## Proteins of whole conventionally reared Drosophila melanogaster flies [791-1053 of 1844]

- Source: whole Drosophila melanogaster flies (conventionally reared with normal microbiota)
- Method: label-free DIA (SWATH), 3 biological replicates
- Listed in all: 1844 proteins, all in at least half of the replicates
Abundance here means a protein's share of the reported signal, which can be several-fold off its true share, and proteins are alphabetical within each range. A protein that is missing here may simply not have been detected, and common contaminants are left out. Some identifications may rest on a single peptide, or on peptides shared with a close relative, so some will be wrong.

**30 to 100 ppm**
ACSL1 (Long-chain-fatty-acid--CoA ligase); AFG3L2 (AAA domain-containing protein); Agxt (Alanine--glyoxylate aminotransferase); AK-3 (Arginine kinase); AMPdeam (AMP deaminase); Ank2 (Ankyrin 2, isoform U); anon-WO0118547.398 (LD45254p); Ant2 (ADP/ATP translocase); Arc1 (Activity-regulated cytoskeleton associated protein 1); AsnRS (Asparagine--tRNA ligase); asrij (OCIA domain-containing protein 1); ATPsynbetaL (ATP synthase subunit beta); axo (Axotactin); bai (Transmembrane emp24 domain-containing protein bai); bbg (Big bang, isoform C); BcDNA.GH02439 (BcDNA.GH02439); BcDNA:RE30174 (4HBT domain-containing protein); BcDNA:RH09070 (RH09070p); BEST:CK00496 (Peptidase_M24 domain-containing protein); BEST:GH10831 (C-type lectin domain-containing protein).
betaTub56D (Tubulin beta-1 chain); betaTub97EF (Tubulin beta chain); BG:DS01759.2 (Uncharacterized protein, isoform A); bgm (Very long-chain-fatty-acid--CoA ligase bubblegum); bic (Transcription factor BTF3); BomBc2 (Bomanin bicipital 2, isoform A); bsf (Bicoid stability factor); c-SPH35 (Peptidase S1 domain-containing protein); Calx (Na/Ca-exchange protein, isoform G); CanB2 (Calcineurin subunit B type 2); Ccdc56 (Cytochrome c oxidase assembly factor 3, mitochondrial); CCT5 (Chaperonin containing TCP1 subunit 5, isoform A); cd (Cardinal); cdm (Importin-13); cg10407 (Juvenile hormone binding protein 5, isoform C); CG12375 (Beta-lactamase-like protein 2 homolog); CG31063 (Nudix hydrolase domain-containing protein); CG3950 (Calponin-homology (CH) domain-containing protein); CG8154 (ZM domain-containing protein); CG8446-RE (FI15274p1).
CG9231 (UPF0389 protein CG9231); Chchd3 (Coiled-coil-helix-coiled-coil-helix domain containing 3); CHOp24 (GOLD domain-containing protein); CIAPIN1 (Anamorsin homolog); Cmpk (UMP-CMP kinase); CngB (Cyclic nucleotide-binding domain-containing protein); Cpr49Aa (Cuticular protein 49Aa); Cpr72Ec (Cuticular protein 72Ec); CPT2 (Carn_acyltransf domain-containing protein); CRAT (Carn_acyltransf domain-containing protein); CRMP (Amidohydro-rel domain-containing protein); Crys (Crystallin, isoform A); CT14230 (DUF753 domain-containing protein); CT19744 (Aldedh domain-containing protein); CT30783 (MFS domain-containing protein); CtsB (Pept_C1 domain-containing protein); Cyp28d1 (Probable cytochrome P450 28d1); Cyp6a2 (Cytochrome P450 6a2); Cyp6d5 (Probable cytochrome P450 6d5); Cyp6w1 (Probable cytochrome P450 6w1).
Cyt-c-d (Cytochrome c-1); Df31 (Anon1A4); Dic1 (BcDNA.GH02431); Dip-B (CYTOSOL_AP domain-containing protein); dlg1 (Disks large 1 tumor suppressor protein); dm1 (Aldo_ket_red domain-containing protein); Dmel\CG10126 (GH08978p); Dmel\CG10472 (Peptidase S1 domain-containing protein); Dmel\CG10505 (Uncharacterized protein); Dmel\CG10550 (CHK domain-containing protein); Dmel\CG10911 (DUF725 domain-containing protein); Dmel\CG11474 (Sugar phosphate phosphatase); Dmel\CG11980 (RE51612p); Dmel\CG12069 (UT01108p); Dmel\CG12321 (Proteasome assembly chaperone 2); Dmel\CG12355 (Uncharacterized protein, isoform B); Dmel\CG12990 (NRF domain-containing protein); Dmel\CG1324 (GH11587p); Dmel\CG1371 (Nodal modulator 3); Dmel\CG1440 (Bleomycin hydrolase).
Dmel\CG14615 (RE68036p); Dmel\CG14688 (Phytanoyl-CoA dioxygenase domain containing 1); Dmel\CG1486 (Pyridoxal-dependent decarboxylase domain-containing protein 1); Dmel\CG14997 (Pyr_redox_2 domain-containing protein); Dmel\CG15141 (UBR-type domain-containing protein); Dmel\CG1674 (Uncharacterized protein, isoform L); Dmel\CG17560 (Fatty acyl-CoA reductase); Dmel\CG1774 (GH08048p); Dmel\CG2064 (NADP-retinol dehydrogenase); Dmel\CG30395 (Uncharacterized protein); Dmel\CG31548 (Ketoreductase domain-containing protein); Dmel\CG3270 (DAO domain-containing protein); Dmel\CG33051 (DNA-directed RNA polymerase III subunit); Dmel\CG34034 (Uncharacterized protein); Dmel\CG34295 (Peptidase S1 domain-containing protein); Dmel\CG3534 (Xylulose kinase); Dmel\CG3566 (Cytochrome b5 heme-binding domain-containing protein); Dmel\CG42353 (GH03748p1); Dmel\CG43319 (Seminal fluid protein); Dmel\CG4598 (Enoyl-CoA delta isomerase 1, mitochondrial).
Dmel\CG4752 (FI03324p); Dmel\CG5044 (3-hydroxyisobutyryl-CoA hydrolase, mitochondrial); Dmel\CG5112 (Amidase domain-containing protein); Dmel\CG6180 (GH25425p); Dmel\CG7322 (RH57257p); Dmel\CG7675 (Uncharacterized protein, isoform B); Dmel\CG7857 (OTU domain-containing protein); Dmel\CG8768 (GH17516p); Dmel\CG8888 (GH26015p); Dmel\CG9149 (Acetyl-CoA acetyltransferase 2); Dmel\CG9150 (Uncharacterized protein); Dmel\CG9360 (RH17287p); Dmel\CG9380 (MIP09469p); Dmel\CG9391 (Inositol-1-monophosphatase); Dmel\CG9577 (Delta(3,5)-Delta(2,4)-dienoyl-CoA isomerase, mitochondrial); Dmel\CG9961 (Phosphoglycerate kinase); DmTOM1 (GH05942p); DNaseII (Deoxyribonuclease II); dokb (RH45712p); Droj2 (DnaJ-like-2, isoform A).
Egm (Complex I assembly factor Egm, mitochondrial); eIF1A (Eukaryotic translation initiation factor 4C); eIF2gamma (Eukaryotic translation initiation factor 2 subunit 3); eIF3c (Eukaryotic translation initiation factor 3 subunit C); eIF4E1 (Eukaryotic translation initiation factor 4E1); eIF4G1 (Eukaryotic translation initiation factor 4G1, isoform B); eIF4H1 (Eukaryotic translation initiation factor 4H); Eip55E (Gamma-cystathionase); EloB (Ubiquitin-like domain-containing protein); Esyt2 (Extended synaptotagmin-like protein 2, isoform C); Fas3 (Fasciclin-3); Fatp1 (AMP-binding domain-containing protein); fau (Protein anoxia up-regulated); Fit1 (Unc-112-related protein); Fkbp14 (Peptidylprolyl isomerase); flr (Actin-interacting protein 1); Fmr1 (Fragile X messenger ribonucleoprotein 1 homolog); FOHSDR (GH01837p); Galphao (G protein alpha o subunit); Galphaq (G protein alpha q subunit).
Galt (Probable galactose-1-phosphate uridylyltransferase); Gbeta13F (Guanine nucleotide-binding protein subunit beta-1); Gel (Gelsolin); GlyRS (Glycine--tRNA ligase); Grx4 (Glutaredoxin domain-containing protein); Gs1l (Probable pseudouridine-5'-phosphatase); GstE1 (GH14654p); GstE6 (Glutathione S transferase E6); GstT1 (Glutathione S transferase T1); GstT4 (GH16740p); Hacd1 (Very-long-chain (3R)-3-hydroxyacyl-CoA dehydratase); Hexo2 (Beta-N-acetylhexosaminidase); Hibadh (3-hydroxyisobutyrate dehydrogenase, mitochondrial); HIP/HIP-R (Hsc70-interacting protein 1); HIPP1 (FI23914p1); Hmt-1 (Heavy metal tolerance factor 1); Hn (Protein henna); Hpd (4-hydroxyphenylpyruvate dioxygenase); Hsc70-1 (Heat shock 70 kDa protein cognate 1); Ide (Insulin-degrading enzyme).
if (Integrin alpha-PS2); Indy (Protein I'm not dead yet); Itpr (Inositol 1,4,5-trisphosphate receptor); jar (Myosin heavy chain 95F); Jheh2 (Epoxide hydrolase); kl-5 (Male fertility factor kl5); Kyat (Cysteine-S-conjugate beta-lyase 2); l(1)G0320 (Signal sequence receptor subunit alpha); L2HGDH (DAO domain-containing protein); LanB1 (Laminin subunit beta-1); lectin-46Ca (C-type lectin domain-containing protein); Lnpk (Endoplasmic reticulum junction formation protein lunapark); Lsd-1 (Lipid storage droplets surface-binding protein 1); mAcon2 (Aconitate hydratase, mitochondrial); mahe (RNA helicase); Mal-A6 (Aamy domain-containing protein); Mal-A7 (Aamy domain-containing protein); Marc (MOSC domain-containing protein); Mcr (LD23292p); mdcds_23070 (Uncharacterized protein).
Mfe2 (Peroxisomal multifunctional enzyme type 2); mge (Mitochondrial import receptor subunit TOM22 homolog); Mitf (BHLH domain-containing protein); Msp300 (KASH domain-containing protein); Msr-110 (DUF3736 domain-containing protein); MsrA (Peptide methionine sulfoxide reductase); Mtch (LD43650p); ND-ACP (Acyl carrier protein, mitochondrial); ND-B8 (Complex I-B8); Nlp (Nucleoplasmin-like protein); Nrg (Neuroglian); Nrx-IV (Neurexin-4); Nt5b (5' nucleotidase B, isoform G); NTPase (NTPase, isoform F); Obp56a (General odorant-binding protein 56a); Pep (Zinc finger protein on ecdysone puffs); Pfdn2 (Probable prefoldin subunit 2); Pfrx (6-phosphofructo-2-kinase); Pgls (Probable 6-phosphogluconolactonase); PIG-S (Phosphatidylinositol glycan anchor biosynthesis class S).
pix (Protein Pixie); Pka-R1 (cAMP-dependent protein kinase type I regulatory subunit); Pld3 (GM01519p); Pmi (Transmembrane protein 11 homolog, mitochondrial); PNUTS (Phosphatase 1 nuclear targeting subunit, isoform D); POLDIP2 (ApaG domain-containing protein); PolE2 (DNA polymerase epsilon subunit 2); Pp1-87B (Serine/threonine-protein phosphatase alpha-2 isoform); Ppox (Protoporphyrinogen oxidase); prom (Prominin, isoform D); prtp (Thioredoxin domain-containing protein 5 homolog); Rab3 (Ras-related protein Rab-3); Rad23 (UV excision repair protein RAD23); Ran (GTP-binding nuclear protein Ran); Rap1 (Ras-related protein Rap1); Rbp1 (RNA-binding protein 1); Rfk (Putative riboflavin kinase); RhoGDI (Rho GDP-dissociation inhibitor 3); Rop (Protein ROP); RpL10Ab (Large ribosomal subunit protein uL1).
RpL23 (Large ribosomal subunit protein uL14); RpL29 (Large ribosomal subunit protein eL29); Rpn1 (26S proteasome non-ATPase regulatory subunit 2); Rpn10 (26S proteasome non-ATPase regulatory subunit 4); Rpn2 (26S proteasome non-ATPase regulatory subunit 1); Rpn5 (PCI domain-containing protein); Rpn8 (26S proteasome non-ATPase regulatory subunit 7); RpS11 (Small ribosomal subunit protein uS17); Rpt2 (26S proteasome regulatory subunit 4); Rpt4 (AAA domain-containing protein); salt (FI19428p1); Sap-r (BcDNA.GH08312); scrt (Transcriptional repressor scratch 1); SerRS (Seryl-tRNA synthetase); Sfp35C (RT04067p); Sfp78E (Seminal fluid protein 78E, isoform B); Sfp87B (GEO13347p1); Sgt (TPR_REGION domain-containing protein); Snx1 (PX domain-containing protein); speck (Arylalkylamine N-acetyltransferase 1).
Spn42Dd (Serine protease inhibitor 42Dd); Spp (SD07518p); Taf7 (Transcription initiation factor TFIID subunit 7); Taldo (Probable transaldolase); ThrRS (Threonyl-tRNA synthetase); tmod (Tropomodulin, isoform N); Top3alpha (DNA topoisomerase 3-alpha); TotA (Protein Turandot A); Trap1 (Heat shock protein 75 kDa, mitochondrial); Treh (Trehalase); trol (Terribly reduced optic lobes, isoform AT); Trp1 (Translocation protein SEC62); Tsp (Thrombospondin, isoform A); Tspo (GH02075p); tzn (Lactamase_B domain-containing protein); Ubc10 (Ubiquitin-conjugating enzyme E2-18 kDa); Uev1A (UBC core domain-containing protein); Usp32 (Ubiquitin carboxyl-terminal hydrolase 32); Vha13 (V-type proton ATPase subunit G); VhaAC39-1 (V-type proton ATPase subunit d 1).
Vinc (Vinculin); vkg (Collagen IV NC1 domain-containing protein); yps (CSD domain-containing protein).